Rattus norvegicus Rab32 (RAB32, member RAS oncogene family)

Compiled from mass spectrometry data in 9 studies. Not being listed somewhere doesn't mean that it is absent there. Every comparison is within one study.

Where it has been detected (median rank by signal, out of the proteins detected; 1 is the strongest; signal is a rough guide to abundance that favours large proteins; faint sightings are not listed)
cardiomyocyte-neuron co-culture | rank 930 of 2500 (1 study)
cardiomyocytes | rank 2300 of 3500 (2 studies, 2000 to 2600)
Sertoli cells | rank 2700 of 4400 (1 study)
heart | rank 4200 of 6700 (1 study)

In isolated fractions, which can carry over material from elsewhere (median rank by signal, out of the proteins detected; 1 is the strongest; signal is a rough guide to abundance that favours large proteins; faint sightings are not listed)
L6 myoblasts, membranes | rank 1500 of 6200 (1 study)

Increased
NHE6 knockout vs wild type — hippocampus of young (1.5-month-old) male rats — 1.6× (n=7)
Tbx18 transduction vs GFP transduction — neonatal rat ventricular myocytes in culture — 1.7× (n=5)

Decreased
1 day of differentiation vs undifferentiated myoblasts — membrane-enriched fraction of rat L6 myoblast cell line differentiated into myotubes — 1.4× (n=3)
3 days of differentiation vs undifferentiated myoblasts — membrane-enriched fraction of rat L6 myoblast cell line differentiated into myotubes — 1.5× (n=3)
dexamethasone vs untreated, both at 24 h — primary liver sinusoidal endothelial cells from male Sprague Dawley rats, cultured on collagen — 1.3× (n=3)